# Effect of the HSP90 inhibitor 17-AAG on the proteome of CHIP (STUB1) knockout human cancer cells

Human cancer cells lacking the chaperone-associated E3 ubiquitin ligase CHIP (STUB1) were treated with 17-AAG or with DMSO vehicle, and whole-cell proteins were compared. 17-AAG blocks the N-terminal ATP site of HSP90, which leads to degradation of HSP90 client proteins and to HSF1-driven induction of heat shock proteins. CHIP normally helps ubiquitinate chaperone-bound clients, so this comparison asks how client loss proceeds without it.

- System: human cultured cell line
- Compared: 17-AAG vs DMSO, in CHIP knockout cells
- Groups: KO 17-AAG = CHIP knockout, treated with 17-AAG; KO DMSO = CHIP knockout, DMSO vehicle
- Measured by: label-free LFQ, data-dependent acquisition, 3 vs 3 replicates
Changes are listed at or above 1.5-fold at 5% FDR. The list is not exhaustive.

Of 4141 proteins tested, 24 were higher and 49 lower in “KO 17-AAG” than in “KO DMSO”.

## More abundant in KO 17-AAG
- KIFC1 – Kinesin-like protein KIFC1 [Q9BW19]: 7.4×, q=0.04
- HSPA1B/HSPA1A – Heat shock 70 kDa protein 1B [P0DMV9]: 4.4×, q=1e-05
- S100A4 – Protein S100-A4 [P26447]: 3.1×, q=0.02
- TES – Testin [Q9UGI8]: 2.5×, q=0.05
- TMEM245 – Transmembrane protein 245 [Q9H330]: 2.5×, q=0.05
- HSPH1 – Heat shock protein 105 kDa [Q92598]: 2.4×, q=0.0006
- TXNIP – Thioredoxin-interacting protein [Q9H3M7]: 2.2×, q=0.008
- MISP – Mitotic interactor and substrate of PLK1 [Q8IVT2]: 2.2×, q=0.04
- DNAJB1 – DnaJ homolog subfamily B member 1 [P25685]: 2.1×, q=0.003
- ANXA3 – Annexin A3 [P12429]: 2×, q=0.03
- HSP90AA1 – Heat shock protein HSP 90-alpha [P07900]: 1.9×, q=0.002
- SULT1A1/SULT1A2 – Sulfotransferase 1A1 [P50225]: 1.9×, q=0.03
- SERPINH1 – Serpin H1 [P50454]: 1.9×, q=0.003
- CLU – Clusterin [P10909]: 1.8×, q=0.04
- GRN – Progranulin [P28799]: 1.7×, q=0.02
- AHSA1 – Activator of 90 kDa heat shock protein ATPase homolog 1 [O95433]: 1.7×, q=0.006
- TXNRD1 – Thioredoxin reductase 1, cytoplasmic [Q16881]: 1.7×, q=0.02
- MICOS10 – MICOS complex subunit MIC10 [Q5TGZ0]: 1.7×, q=0.04
- HSPA4L – Heat shock 70 kDa protein 4L [O95757]: 1.7×, q=0.005
- BASP1 – Brain acid soluble protein 1 [P80723]: 1.7×, q=0.03
- DNAJA1 – DnaJ homolog subfamily A member 1 [P31689]: 1.6×, q=0.007
- HIBCH – 3-hydroxyisobutyryl-CoA hydrolase, mitochondrial [Q6NVY1]: 1.6×, q=0.05
- SULT1A4/SULT1A3 – Sulfotransferase 1A4 [P0DMN0]: 1.6×, q=0.03
- MBOAT7 – Membrane-bound acylglycerophosphatidylinositol O-acyltransferase MBOAT7 [Q96N66]: 1.6×, q=0.02

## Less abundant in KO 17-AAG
- HERC4 – Probable E3 ubiquitin-protein ligase HERC4 [Q5GLZ8]: 12×, q=0.002
- FANCD2 – Fanconi anemia group D2 protein [Q9BXW9]: 7.4×, q=0.006
- HTT – Huntingtin [P42858]: 5.6×, q=0.006
- PCLAF – PCNA-associated factor [Q15004]: 5.3×, q=0.002
- ZMYM2 – Zinc finger MYM-type protein 2 [Q9UBW7]: 5×, q=0.03
- NCAPD3 – Condensin-2 complex subunit D3 [P42695]: 3.8×, q=0.03
- RRM2 – Ribonucleoside-diphosphate reductase subunit M2 [P31350]: 3.7×, q=0.02
- SMG9 – Nonsense-mediated mRNA decay factor SMG9 [Q9H0W8]: 3.3×, q=0.006
- TIMELESS – Protein timeless homolog [Q9UNS1]: 3.2×, q=0.03
- PRIM1 – DNA primase small subunit [P49642]: 3.1×, q=0.02
- CDK5 – Cyclin-dependent kinase 5 [Q00535]: 3×, q=0.03
- FAM83H – Protein FAM83H [Q6ZRV2]: 2.9×, q=0.004
- CPSF2 – Cleavage and polyadenylation specificity factor subunit 2 [Q9P2I0]: 2.9×, q=0.003
- POLA1 – DNA polymerase alpha catalytic subunit [P09884]: 2.9×, q=0.005
- SMG8 – Nonsense-mediated mRNA decay factor SMG8 [Q8ND04]: 2.8×, q=0.04
- FANCI – Fanconi anemia group I protein [Q9NVI1]: 2.7×, q=0.03
- CDK4 – Cyclin-dependent kinase 4 [P11802]: 2.6×, q=0.01
- IRF2BP1 – Interferon regulatory factor 2-binding protein 1 [Q8IU81]: 2.6×, q=0.007
- DDX49 – Probable ATP-dependent RNA helicase DDX49 [Q9Y6V7]: 2.4×, q=0.05
- SETDB1 – Histone-lysine N-methyltransferase SETDB1 [Q15047]: 2.3×, q=0.03
- TK1 – Thymidine kinase, cytosolic [P04183]: 2.3×, q=0.002
- RABGGTA – Geranylgeranyl transferase type-2 subunit alpha [Q92696]: 2.2×, q=0.04
- CDK1 – Cyclin-dependent kinase 1 [P06493]: 2.2×, q=0.002
- NFIC – Nuclear factor 1 C-type [P08651]: 2.2×, q=0.03
- ARRDC1 – Arrestin domain-containing protein 1 [Q8N5I2]: 2.2×, q=0.03
- UBE2T – Ubiquitin-conjugating enzyme E2 T [Q9NPD8]: 2.2×, q=0.007
- OGFOD1 – Prolyl 3-hydroxylase OGFOD1 [Q8N543]: 2.2×, q=0.04
- TCAF1 – TRPM8 channel-associated factor 1 [Q9Y4C2]: 2.1×, q=0.04
- BIRC6 – Dual E2 ubiquitin-conjugating enzyme/E3 ubiquitin-protein ligase BIRC6 [Q9NR09]: 2×, q=0.02
- ELP2 – Elongator complex protein 2 [Q6IA86]: 2×, q=0.04
- ZWILCH – Protein zwilch homolog [Q9H900]: 2×, q=0.03
- TRRAP – Transformation/transcription domain-associated protein [Q9Y4A5]: 2×, q=0.006
- UCK2 – Uridine-cytidine kinase 2 [Q9BZX2]: 2×, q=0.009
- KIF2C – Kinesin-like protein KIF2C [Q99661]: 1.9×, q=0.03
- MRFAP1 – MORF4 family-associated protein 1 [Q9Y605]: 1.9×, q=0.02
- ARMC6 – Armadillo repeat-containing protein 6 [Q6NXE6]: 1.9×, q=0.03
- ATAD2 – ATPase family AAA domain-containing protein 2 [Q6PL18]: 1.8×, q=0.03
- NUP37 – Nucleoporin Nup37 [Q8NFH4]: 1.8×, q=0.02
- FDFT1 – Squalene synthase [P37268]: 1.8×, q=0.002
- MPG – DNA-3-methyladenine glycosylase [P29372]: 1.7×, q=0.03
- NSUN5 – 28S rRNA (cytosine-C(5))-methyltransferase [Q96P11]: 1.7×, q=0.04
- MLH1 – DNA mismatch repair protein Mlh1 [P40692]: 1.7×, q=0.03
- UHRF1 – E3 ubiquitin-protein ligase UHRF1 [Q96T88]: 1.7×, q=0.01
- CSDE1 – Cold shock domain-containing protein E1 [O75534]: 1.6×, q=0.002
- MSH6 – DNA mismatch repair protein Msh6 [P52701]: 1.6×, q=0.005
- PLAA – Phospholipase A-2-activating protein [Q9Y263]: 1.6×, q=0.04
- GEMIN5 – Gem-associated protein 5 [Q8TEQ6]: 1.5×, q=0.02

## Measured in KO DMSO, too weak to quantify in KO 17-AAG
- MTRES1 – Mitochondrial transcription rescue factor 1 [Q9P0P8]: 3/3 replicates
- HPS6 – BLOC-2 complex member HPS6 [Q86YV9]: 3/3 replicates

Heat shock proteins rise as they do in wild-type cells, including HSPA1A/B, HSPH1, DNAJB1, DNAJA1, HSP90AA1 and AHSA1. CDK4, CDK1, FANCD2, FANCI and DNA replication factors such as POLA1, PRIM1 and RRM2 fall. The small amount of STUB1 signal that remains in the knockout increases with the drug, so the knockout may not remove every trace of the protein.